## Mitochondrial Rho GTPase (RHOT1) in Sus scrofa

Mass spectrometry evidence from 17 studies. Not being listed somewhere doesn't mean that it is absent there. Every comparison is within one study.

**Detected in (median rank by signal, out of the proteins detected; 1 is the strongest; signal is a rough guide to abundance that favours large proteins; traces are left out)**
* pituitary gland; no. 1100 of 6400 (1 study)
* caudate nucleus; no. 1100 of 5100 (1 study)
* oocytes; no. 950 of 1700 (1 study)
* anterior pituitary cells; no. 1900 of 6400 (1 study)
* heart; no. 920 of 1400 (1 study)
* cerebral cortex; no. 1700 of 4600 (1 study)
* heart left ventricle; no. 1600 of 3500 (1 study)
* lung; no. 2200 of 6100 (1 study)
* granulosa cells; no. 1800 of 3700 (2 studies, 1800 to 1900)
* pancreatic ductal organoids; no. 2800 of 8300 (1 study)
* heart; no. 1500 of 2400 (1 study)
* left ventricle; no. 2200 of 5000 (1 study)
* right atrium; no. 2200 of 5200 (1 study)
* right ventricle; no. 2300 of 5000 (1 study)
* pancreas; no. 2700 of 6500 (2 studies, 2200 to 3100)
* left atrium; no. 2500 of 5200 (1 study)
* liver; no. 2600 of 5600 (1 study)
* longissimus dorsi muscle; no. 3400 of 5100 (1 study)

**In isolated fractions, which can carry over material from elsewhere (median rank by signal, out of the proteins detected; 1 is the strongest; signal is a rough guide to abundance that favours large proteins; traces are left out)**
* gastric parietal cells, tubulovesicles; no. 700 of 2400 (1 study)